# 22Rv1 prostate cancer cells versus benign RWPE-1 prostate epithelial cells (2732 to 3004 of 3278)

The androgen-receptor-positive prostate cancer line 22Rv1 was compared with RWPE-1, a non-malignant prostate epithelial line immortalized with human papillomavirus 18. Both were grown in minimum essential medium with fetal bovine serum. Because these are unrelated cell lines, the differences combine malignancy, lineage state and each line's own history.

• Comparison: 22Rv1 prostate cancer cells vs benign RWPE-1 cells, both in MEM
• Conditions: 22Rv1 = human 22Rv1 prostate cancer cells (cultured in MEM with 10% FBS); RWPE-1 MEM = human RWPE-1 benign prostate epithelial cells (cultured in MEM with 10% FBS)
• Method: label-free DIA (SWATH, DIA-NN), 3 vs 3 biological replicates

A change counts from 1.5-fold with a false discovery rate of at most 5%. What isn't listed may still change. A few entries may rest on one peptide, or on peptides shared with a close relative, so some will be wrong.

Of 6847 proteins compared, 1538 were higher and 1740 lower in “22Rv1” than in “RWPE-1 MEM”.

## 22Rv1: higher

| gene name | name | fold | same direction in |
| --- | --- | --- | --- |
| VPS13D | Intermembrane lipid transfer protein VPS13D | 1.6-fold | 3/3 |
| MT-ND5 | NADH-ubiquinone oxidoreductase chain 5 | 1.6-fold | 3/3 |
| COQ8A | Atypical kinase COQ8A, mitochondrial | 1.6-fold | 3/3 |
| MRPL17 | Large ribosomal subunit protein bL17m | 1.6-fold | 3/3 |
| KIF22 | Kinesin-like protein KIF22 | 1.6-fold | 3/3 |
| AHCYL1 | S-adenosylhomocysteine hydrolase-like protein 1 | 1.6-fold | 3/3 |
| NUFIP1 | FMR1-interacting protein NUFIP1 | 1.6-fold | 3/3 |
| MACROD1 | ADP-ribose glycohydrolase MACROD1 | 1.6-fold | 3/3 |
| HPS3 | BLOC-2 complex member HPS3 | 1.6-fold | 3/3 |
| DNAJC1 | DnaJ homolog subfamily C member 1 | 1.6-fold | 3/3 |
| MRPL23 | Large ribosomal subunit protein uL23m | 1.6-fold | 3/3 |
| DHODH | Dihydroorotate dehydrogenase (quinone), mitochondrial | 1.6-fold | 3/3 |
| NDUFS2 | NADH dehydrogenase [ubiquinone] iron-sulfur protein 2, mitochondrial | 1.6-fold | 3/3 |
| PUS7 | Pseudouridylate synthase 7 homolog | 1.6-fold | 3/3 |
| AP1G1 | AP-1 complex subunit gamma-1 | 1.6-fold | 3/3 |
| CALD1 | Caldesmon | 1.6-fold | 3/3 |
| FAM184A | Protein FAM184A | 1.6-fold | 3/3 |
| TTC5 | Tetratricopeptide repeat protein 5 | 1.6-fold | 3/3 |
| TMEM230 | Transmembrane protein 230 | 1.6-fold | 3/3 |
| PIGM | GPI alpha-1,4-mannosyltransferase I, catalytic subunit | 1.6-fold | 3/3 |
| OTUD6B | Deubiquitinase OTUD6B | 1.6-fold | 3/3 |
| AHCYL2 | Adenosylhomocysteinase 3 | 1.6-fold | 3/3 |
| FRK | Tyrosine-protein kinase FRK | 1.6-fold | 3/3 |
| FAHD2A | Oxaloacetate tautomerase FAHD2A, mitochondrial | 1.6-fold | 3/3 |
| MRPL41 | Large ribosomal subunit protein mL41 | 1.6-fold | 3/3 |
| MAOA | Amine oxidase [flavin-containing] A | 1.6-fold | 3/3 |
| ECI1 | Enoyl-CoA delta isomerase 1, mitochondrial | 1.6-fold | 3/3 |
| RAB29 | Ras-related protein Rab-7L1 | 1.6-fold | 3/3 |
| DHX40 | Probable ATP-dependent RNA helicase DHX40 | 1.6-fold | 3/3 |
| MSRB2 | Methionine-R-sulfoxide reductase B2, mitochondrial | 1.6-fold | 3/3 |
| PTEN | Phosphatidylinositol 3,4,5-trisphosphate 3-phosphatase and dual-specificity protein phosphatase PTEN | 1.6-fold | 3/3 |
| IGSF8 | Immunoglobulin superfamily member 8 | 1.6-fold | 3/3 |
| MRPL27 | Large ribosomal subunit protein bL27m | 1.6-fold | 3/3 |
| LONP1 | Lon protease homolog, mitochondrial | 1.6-fold | 3/3 |
| SMC2 | Structural maintenance of chromosomes protein 2 | 1.6-fold | 3/3 |
| BNIP3 | BCL2/adenovirus E1B 19 kDa protein-interacting protein 3 | 1.6-fold | 3/3 |
| NAGLU | Alpha-N-acetylglucosaminidase | 1.6-fold | 3/3 |
| TACC3 | Transforming acidic coiled-coil-containing protein 3 | 1.6-fold | 3/3 |
| SYNGR3 | Synaptogyrin-3 | 1.6-fold | 3/3 |
| CHSY1 | Chondroitin sulfate synthase 1 | 1.6-fold | 3/3 |
| MAN2B2 | Epididymis-specific alpha-mannosidase | 1.6-fold | 3/3 |
| HAUS4 | HAUS augmin-like complex subunit 4 | 1.6-fold | 3/3 |
| ZBTB8OS | Protein archease | 1.6-fold | 3/3 |
| IP6K1 | Inositol hexakisphosphate kinase 1 | 1.6-fold | 3/3 |
| PPP3R1 | Calcineurin subunit B type 1 | 1.6-fold | 3/3 |
| DNAJC13 | DnaJ homolog subfamily C member 13 | 1.6-fold | 3/3 |
| MTDH | Protein LYRIC | 1.6-fold | 3/3 |
| GTPBP8 | GTP-binding protein 8 | 1.6-fold | 3/3 |
| PCYOX1L | Prenylcysteine oxidase 1-like | 1.6-fold | 3/3 |
| GMDS | GDP-mannose 4,6 dehydratase | 1.6-fold | 3/3 |
| CFAP20 | Cilia- and flagella-associated protein 20 | 1.6-fold | 3/3 |
| CKAP2 | Cytoskeleton-associated protein 2 | 1.6-fold | 3/3 |
| TXN2 | Thioredoxin, mitochondrial | 1.6-fold | 3/3 |
| SH3BP5L | SH3 domain-binding protein 5-like | 1.6-fold | 3/3 |
| IKBKB | Inhibitor of nuclear factor kappa-B kinase subunit beta | 1.6-fold | 3/3 |
| MMS22L | Protein MMS22-like | 1.6-fold | 3/3 |
| RIDA | 2-iminobutanoate/2-iminopropanoate deaminase | 1.6-fold | 3/3 |
| AIDA | Axin interactor, dorsalization-associated protein | 1.6-fold | 3/3 |
| NDUFB5 | NADH dehydrogenase [ubiquinone] 1 beta subcomplex subunit 5, mitochondrial | 1.6-fold | 3/3 |
| TRIM11 | E3 ubiquitin-protein ligase TRIM11 | 1.6-fold | 3/3 |
| TRRAP | Transformation/transcription domain-associated protein | 1.6-fold | 3/3 |
| PECR | Peroxisomal trans-2-enoyl-CoA reductase | 1.6-fold | 3/3 |
| MRPL58 | Large ribosomal subunit protein mL62 | 1.6-fold | 3/3 |
| UAP1L1 | UDP-N-acetylhexosamine pyrophosphorylase-like protein 1 | 1.6-fold | 3/3 |
| HERC1 | Probable E3 ubiquitin-protein ligase HERC1 | 1.6-fold | 3/3 |
| CAB39L | Calcium-binding protein 39-like | 1.6-fold | 3/3 |
| ELMOD2 | ELMO domain-containing protein 2 | 1.6-fold | 3/3 |
| NDUFB6 | NADH dehydrogenase [ubiquinone] 1 beta subcomplex subunit 6 | 1.6-fold | 3/3 |
| ATP6V0A1 | V-type proton ATPase 116 kDa subunit a 1 | 1.6-fold | 3/3 |
| MRPL54 | Large ribosomal subunit protein mL54 | 1.6-fold | 3/3 |
| ALKBH6 | Probable RNA/DNA demethylase ALKBH6 | 1.6-fold | 3/3 |
| PPIL2 | RING-type E3 ubiquitin-protein ligase PPIL2 | 1.6-fold | 3/3 |
| USO1 | General vesicular transport factor p115 | 1.6-fold | 3/3 |
| CASP6 | Caspase-6 | 1.6-fold | 3/3 |
| CIT | Citron Rho-interacting kinase | 1.6-fold | 3/3 |
| DCTPP1 | dCTP pyrophosphatase 1 | 1.6-fold | 3/3 |
| INTS9 | Integrator complex subunit 9 | 1.6-fold | 3/3 |
| HAUS3 | HAUS augmin-like complex subunit 3 | 1.6-fold | 3/3 |
| EFNA1 | Ephrin-A1 | 1.6-fold | 3/3 |
| CNOT2 | CCR4-NOT transcription complex subunit 2 | 1.6-fold | 3/3 |
| MDN1 | Midasin | 1.6-fold | 3/3 |
| CNOT4 | CCR4-NOT transcription complex subunit 4 | 1.6-fold | 3/3 |
| GATD3 | Glutamine amidotransferase-like class 1 domain-containing protein 3, mitochondrial | 1.6-fold | 3/3 |
| CS | Citrate synthase, mitochondrial | 1.6-fold | 3/3 |
| MT-ND2 | NADH-ubiquinone oxidoreductase chain 2 | 1.6-fold | 3/3 |
| NUP50 | Nuclear pore complex protein Nup50 | 1.6-fold | 3/3 |
| SLC25A17 | Peroxisomal membrane protein PMP34 | 1.6-fold | 3/3 |
| ATP6V1G1 | V-type proton ATPase subunit G 1 | 1.6-fold | 3/3 |
| MRPL32 | Large ribosomal subunit protein bL32m | 1.6-fold | 3/3 |
| PTMA | Prothymosin alpha | 1.6-fold | 3/3 |
| ARF1 | ADP-ribosylation factor 1 | 1.6-fold | 3/3 |
| RRM1 | Ribonucleoside-diphosphate reductase large subunit | 1.6-fold | 3/3 |
| HMGB3 | High mobility group protein B3 | 1.6-fold | 3/3 |
| DCUN1D5 | DCN1-like protein 5 | 1.6-fold | 3/3 |
| KIF16B | Kinesin-like protein KIF16B | 1.6-fold | 3/3 |
| RPUSD3 | Mitochondrial mRNA pseudouridine synthase RPUSD3 | 1.6-fold | 3/3 |
| BRAT1 | Integrator complex assembly factor BRAT1 | 1.6-fold | 3/3 |
| TMEM223 | Transmembrane protein 223 | 1.6-fold | 3/3 |
| NDUFB10 | NADH dehydrogenase [ubiquinone] 1 beta subcomplex subunit 10 | 1.6-fold | 3/3 |
| SLC25A44 | Solute carrier family 25 member 44 | 1.6-fold | 3/3 |
| NBAS | NBAS subunit of NRZ tethering complex | 1.6-fold | 3/3 |
| BBS2 | BBSome complex member BBS2 | 1.6-fold | 3/3 |
| FAM177A1 | Protein FAM177A1 | 1.6-fold | 3/3 |
| TMCO4 | Transmembrane and coiled-coil domain-containing protein 4 | 1.6-fold | 3/3 |
| ULK3 | Serine/threonine-protein kinase ULK3 | 1.6-fold | 3/3 |
| MRPL9 | Large ribosomal subunit protein bL9m | 1.6-fold | 3/3 |
| GNG5 | Guanine nucleotide-binding protein G(I)/G(S)/G(O) subunit gamma-5 | 1.6-fold | 3/3 |
| LRBA | Lipopolysaccharide-responsive and beige-like anchor protein | 1.6-fold | 3/3 |
| TERF2IP | Telomeric repeat-binding factor 2-interacting protein 1 | 1.6-fold | 3/3 |
| TDRD3 | Tudor domain-containing protein 3 | 1.6-fold | 3/3 |
| ATP6V1H | V-type proton ATPase subunit H | 1.6-fold | 3/3 |
| ZCCHC3 | Zinc finger CCHC domain-containing protein 3 | 1.6-fold | 3/3 |
| LIN7C | Protein lin-7 homolog C | 1.6-fold | 3/3 |
| MRPL30 | Large ribosomal subunit protein uL30m | 1.6-fold | 3/3 |
| PPA2 | Inorganic pyrophosphatase 2, mitochondrial | 1.6-fold | 3/3 |
| CHKA | Choline kinase alpha | 1.6-fold | 3/3 |
| DCAF8 | DDB1- and CUL4-associated factor 8 | 1.6-fold | 3/3 |
| PDCD6IP | Programmed cell death 6-interacting protein | 1.6-fold | 3/3 |
| POLA2 | DNA polymerase alpha subunit B | 1.6-fold | 3/3 |
| VPS53 | Vacuolar protein sorting-associated protein 53 homolog | 1.6-fold | 3/3 |
| WIPI2 | WD repeat domain phosphoinositide-interacting protein 2 | 1.6-fold | 3/3 |
| TBPL1 | TATA box-binding protein-like 1 | 1.6-fold | 3/3 |
| TMEM126B | Complex I assembly factor TMEM126B, mitochondrial | 1.6-fold | 3/3 |
| CORO1B | Coronin-1B | 1.6-fold | 3/3 |
| SELENOI | Ethanolaminephosphotransferase 1 | 1.6-fold | 3/3 |
| PRPS2 | Ribose-phosphate pyrophosphokinase 2 | 1.6-fold | 3/3 |
| KATNB1 | Katanin p80 WD40 repeat-containing subunit B1 | 1.6-fold | 3/3 |
| ALG11 | GDP-Man:Man(3)GlcNAc(2)-PP-Dol alpha-1,2-mannosyltransferase | 1.6-fold | 3/3 |
| CEP192 | Centrosomal protein of 192 kDa | 1.6-fold | 3/3 |
| MRPS10 | Small ribosomal subunit protein uS10m | 1.6-fold | 3/3 |
| CFAP298 | Cilia- and flagella-associated protein 298 | 1.6-fold | 3/3 |
| GOLGA5 | Golgin subfamily A member 5 | 1.6-fold | 3/3 |
| PHF10 | PHD finger protein 10 | 1.6-fold | 3/3 |
| ZBTB11 | Zinc finger and BTB domain-containing protein 11 | 1.6-fold | 3/3 |
| IRF2BPL | Probable E3 ubiquitin-protein ligase IRF2BPL | 1.6-fold | 3/3 |
| SPC25 | Kinetochore protein Spc25 | 1.6-fold | 3/3 |
| MRPL28 | Large ribosomal subunit protein bL28m | 1.6-fold | 3/3 |

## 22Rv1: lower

| gene | protein name | fold | same direction in |
| --- | --- | --- | --- |
| CELF3 | CUGBP Elav-like family member 3 | 1.7-fold | 3/3 |
| URB2 | Unhealthy ribosome biogenesis protein 2 homolog | 1.7-fold | 3/3 |
| DOLPP1 | Dolichyldiphosphatase 1 | 1.7-fold | 3/3 |
| PAFAH1B1 | Platelet-activating factor acetylhydrolase IB subunit beta | 1.7-fold | 3/3 |
| GATAD2B | Transcriptional repressor p66-beta | 1.7-fold | 3/3 |
| SAP18 | Histone deacetylase complex subunit SAP18 | 1.7-fold | 3/3 |
| WDR41 | WD repeat-containing protein 41 | 1.7-fold | 3/3 |
| ANAPC16 | Anaphase-promoting complex subunit 16 | 1.7-fold | 2/2 |
| C2orf49 | Ashwin | 1.7-fold | 3/3 |
| GMPR2 | GMP reductase 2 | 1.7-fold | 3/3 |
| PTAR1 | Protein prenyltransferase alpha subunit repeat-containing protein 1 | 1.7-fold | 3/3 |
| FKBP15 | FK506-binding protein 15 | 1.7-fold | 3/3 |
| DDX47 | Probable ATP-dependent RNA helicase DDX47 | 1.7-fold | 3/3 |
| PNN | Pinin | 1.7-fold | 3/3 |
| RIMOC1 | RAB7A-interacting MON1-CCZ1 complex subunit 1 | 1.7-fold | 3/3 |
| WDR33 | pre-mRNA 3' end processing protein WDR33 | 1.7-fold | 3/3 |
| MARK3 | MAP/microtubule affinity-regulating kinase 3 | 1.7-fold | 3/3 |
| COMMD10 | COMM domain-containing protein 10 | 1.7-fold | 3/3 |
| YJU2 | Splicing factor YJU2 | 1.7-fold | 3/3 |
| SSRP1 | FACT complex subunit SSRP1 | 1.7-fold | 3/3 |
| PROM2 | Prominin-2 | 1.7-fold | 3/3 |
| IDH2 | Isocitrate dehydrogenase [NADP], mitochondrial | 1.7-fold | 3/3 |
| IGF1R | Insulin-like growth factor 1 receptor | 1.7-fold | 3/3 |
| DCTN6 | Dynactin subunit 6 | 1.7-fold | 3/3 |
| RABGAP1L | Rab GTPase-activating protein 1-like | 1.7-fold | 3/3 |
| PPM1B | Protein phosphatase 1B | 1.7-fold | 3/3 |
| DCTN1 | Dynactin subunit 1 | 1.7-fold | 3/3 |
| SYS1 | Protein SYS1 homolog | 1.7-fold | 3/3 |
| NOL6 | Nucleolar protein 6 | 1.6-fold | 3/3 |
| LYRM7 | Complex III assembly factor LYRM7 | 1.6-fold | 3/3 |
| ALDOA | Fructose-bisphosphate aldolase A | 1.6-fold | 3/3 |
| NCK1 | SH2/SH3 adapter protein NCK1 | 1.6-fold | 3/3 |
| ASB6 | Ankyrin repeat and SOCS box protein 6 | 1.6-fold | 3/3 |
| NCBP1 | Nuclear cap-binding protein subunit 1 | 1.6-fold | 3/3 |
| RFX2 | DNA-binding protein RFX2 | 1.6-fold | 3/3 |
| RXRB | Retinoic acid receptor RXR-beta | 1.6-fold | 3/3 |
| ASCC3 | Activating signal cointegrator 1 complex subunit 3 | 1.6-fold | 3/3 |
| ARRDC1 | Arrestin domain-containing protein 1 | 1.6-fold | 3/3 |
| ATG2A | Autophagy-related protein 2 homolog A | 1.6-fold | 3/3 |
| G3BP1 | Ras GTPase-activating protein-binding protein 1 | 1.6-fold | 3/3 |
| ASXL2 | Putative Polycomb group protein ASXL2 | 1.6-fold | 3/3 |
| KRI1 | Protein KRI1 homolog | 1.6-fold | 3/3 |
| CIC | Protein capicua homolog | 1.6-fold | 3/3 |
| WASF2 | Actin-binding protein WASF2 | 1.6-fold | 3/3 |
| NFKB2 | Nuclear factor NF-kappa-B p100 subunit | 1.6-fold | 3/3 |
| EIF2S1 | Eukaryotic translation initiation factor 2 subunit 1 | 1.6-fold | 3/3 |
| UTP6 | U3 small nucleolar RNA-associated protein 6 homolog | 1.6-fold | 3/3 |
| IGF2BP3 | Insulin-like growth factor 2 mRNA-binding protein 3 | 1.6-fold | 3/3 |
| EEF1B2 | Elongation factor 1-beta | 1.6-fold | 3/3 |
| PEF1 | Peflin | 1.6-fold | 3/3 |
| BCL2L13 | Bcl-2-like protein 13 | 1.6-fold | 3/3 |
| C11orf52 | Uncharacterized protein C11orf52 | 1.6-fold | 3/3 |
| VAT1 | Synaptic vesicle membrane protein VAT-1 homolog | 1.6-fold | 3/3 |
| DTX3L | E3 ubiquitin-protein ligase DTX3L | 1.6-fold | 3/3 |
| PURA | Transcriptional activator protein Pur-alpha | 1.6-fold | 3/3 |
| STXBP5 | Syntaxin-binding protein 5 | 1.6-fold | 3/3 |
| PPP1R12A | Protein phosphatase 1 regulatory subunit 12A | 1.6-fold | 3/3 |
| IPO11 | Importin-11 | 1.6-fold | 3/3 |
| HSPBP1 | Hsp70-binding protein 1 | 1.6-fold | 3/3 |
| BYSL | Bystin | 1.6-fold | 3/3 |
| PSMB1 | Proteasome subunit beta type-1 | 1.6-fold | 3/3 |
| TPM2 | Tropomyosin beta chain | 1.6-fold | 3/3 |
| TMX4 | Thioredoxin-related transmembrane protein 4 | 1.6-fold | 3/3 |
| FOXO3 | Forkhead box protein O3 | 1.6-fold | 2/2 |
| SERINC1 | Serine incorporator 1 | 1.6-fold | 3/3 |
| ZNF706 | Zinc finger protein 706 | 1.6-fold | 3/3 |
| NUP214 | Nuclear pore complex protein Nup214 | 1.6-fold | 3/3 |
| SAP30L | Histone deacetylase complex subunit SAP30L | 1.6-fold | 3/3 |
| COQ8B | Atypical kinase COQ8B, mitochondrial | 1.6-fold | 3/3 |
| GOSR1 | Golgi SNAP receptor complex member 1 | 1.6-fold | 3/3 |
| UBTF | Nucleolar transcription factor 1 | 1.6-fold | 3/3 |
| GHITM | Growth hormone-inducible transmembrane protein | 1.6-fold | 3/3 |
| SBDS | Ribosome maturation protein SBDS | 1.6-fold | 3/3 |
| COQ7 | NADPH-dependent 3-demethoxyubiquinone 3-hydroxylase, mitochondrial | 1.6-fold | 3/3 |
| THADA | tRNA (32-2'-O)-methyltransferase regulator THADA | 1.6-fold | 3/3 |
| ERCC6 | DNA excision repair protein ERCC-6 | 1.6-fold | 3/3 |
| PALLD | Palladin | 1.6-fold | 3/3 |
| SLX9 | Ribosome biogenesis protein SLX9 homolog | 1.6-fold | 3/3 |
| TEFM | Transcription elongation factor, mitochondrial | 1.6-fold | 3/3 |
| SMC3 | Structural maintenance of chromosomes protein 3 | 1.6-fold | 3/3 |
| MKKS | Alternative protein MKKS | 1.6-fold | 3/3 |
| SPTLC1 | Serine palmitoyltransferase 1 | 1.6-fold | 3/3 |
| BCAS3 | BCAS3 microtubule associated cell migration factor | 1.6-fold | 3/3 |
| HDAC2 | Histone deacetylase 2 | 1.6-fold | 3/3 |
| SLU7 | Pre-mRNA-splicing factor SLU7 | 1.6-fold | 3/3 |
| EXOSC10 | Exosome complex component 10 | 1.6-fold | 3/3 |
| NOC3L | Nucleolar complex protein 3 homolog | 1.6-fold | 3/3 |
| DTNB | Dystrobrevin beta | 1.6-fold | 3/3 |
| FMNL2 | Formin-like protein 2 | 1.6-fold | 2/2 |
| ST3GAL4 | CMP-N-acetylneuraminate-beta-galactosamide-alpha-2,3-sialyltransferase 4 | 1.6-fold | 3/3 |
| GTF2F2 | General transcription factor IIF subunit 2 | 1.6-fold | 3/3 |
| NUSAP1 | Nucleolar and spindle-associated protein 1 | 1.6-fold | 3/3 |
| ACOT7 | Cytosolic acyl coenzyme A thioester hydrolase | 1.6-fold | 3/3 |
| BMS1 | Ribosome biogenesis protein BMS1 homolog | 1.6-fold | 3/3 |
| EPS15 | Epidermal growth factor receptor substrate 15 | 1.6-fold | 3/3 |
| KIF20A | Kinesin-like protein KIF20A | 1.6-fold | 3/3 |
| RBM34 | RNA-binding protein 34 | 1.6-fold | 3/3 |
| PSMB3 | Proteasome subunit beta type-3 | 1.6-fold | 3/3 |
| FPGT | Fucose-1-phosphate guanylyltransferase | 1.6-fold | 3/3 |
| NUP62 | Nuclear pore glycoprotein p62 | 1.6-fold | 3/3 |
| RREB1 | Ras-responsive element-binding protein 1 | 1.6-fold | 3/3 |
| C4orf33 | UPF0462 protein C4orf33 | 1.6-fold | 2/2 |
| GTF2F1 | General transcription factor IIF subunit 1 | 1.6-fold | 3/3 |
| MPDU1 | Mannose-P-dolichol utilization defect 1 protein | 1.6-fold | 3/3 |
| AATF | Protein AATF | 1.6-fold | 3/3 |
| SRRM2 | Serine/arginine repetitive matrix protein 2 | 1.6-fold | 3/3 |
| GALNT2 | Polypeptide N-acetylgalactosaminyltransferase 2 | 1.6-fold | 3/3 |
| KBTBD6 | Kelch repeat and BTB domain-containing protein 6 | 1.6-fold | 3/3 |
| MTHFS | 5-formyltetrahydrofolate cyclo-ligase | 1.6-fold | 3/3 |
| PARP12 | Protein mono-ADP-ribosyltransferase PARP12 | 1.6-fold | 3/3 |
| FER | Tyrosine-protein kinase Fer | 1.6-fold | 3/3 |
| KCT2 | Keratinocyte-associated transmembrane protein 2 | 1.6-fold | 3/3 |
| AGFG1 | Arf-GAP domain and FG repeat-containing protein 1 | 1.6-fold | 3/3 |
| RAD23B | UV excision repair protein RAD23 homolog B | 1.6-fold | 3/3 |
| TBC1D10A | TBC1 domain family member 10A | 1.6-fold | 3/3 |
| HSD11B2 | 11-beta-hydroxysteroid dehydrogenase type 2 | 1.6-fold | 3/3 |
| ENAH | Protein enabled homolog | 1.6-fold | 3/3 |
| TMEM201 | Transmembrane protein 201 | 1.6-fold | 3/3 |
| VMP1 | Vacuole membrane protein 1 | 1.6-fold | 3/3 |
| MPC1 | Mitochondrial pyruvate carrier 1 | 1.6-fold | 3/3 |
| BPTF | Nucleosome-remodeling factor subunit BPTF | 1.6-fold | 3/3 |
| LACTB | Serine beta-lactamase-like protein LACTB, mitochondrial | 1.6-fold | 3/3 |
| AK1 | Adenylate kinase isoenzyme 1 | 1.6-fold | 3/3 |
| POFUT1 | GDP-fucose protein O-fucosyltransferase 1 | 1.6-fold | 3/3 |
| RCL1 | RNA 3'-terminal phosphate cyclase-like protein | 1.6-fold | 3/3 |
| SREK1 | Splicing regulatory glutamine/lysine-rich protein 1 | 1.6-fold | 3/3 |
| SLC35E1 | Solute carrier family 35 member E1 | 1.6-fold | 3/3 |
| ANKZF1 | tRNA endonuclease ANKZF1 | 1.6-fold | 3/3 |
| DHX8 | ATP-dependent RNA helicase DHX8 | 1.6-fold | 3/3 |
| NOL11 | Nucleolar protein 11 | 1.6-fold | 3/3 |
| MAU2 | MAU2 chromatid cohesion factor homolog | 1.6-fold | 3/3 |
| ARFRP1 | ADP-ribosylation factor-related protein 1 | 1.6-fold | 3/3 |
| PTRHD1 | Putative peptidyl-tRNA hydrolase PTRHD1 | 1.6-fold | 3/3 |
| UBE2D3 | Ubiquitin-conjugating enzyme E2 D3 | 1.6-fold | 3/3 |
| UBXN1 | UBX domain-containing protein 1 | 1.6-fold | 3/3 |
| STEEP1 | STING ER exit protein | 1.6-fold | 3/3 |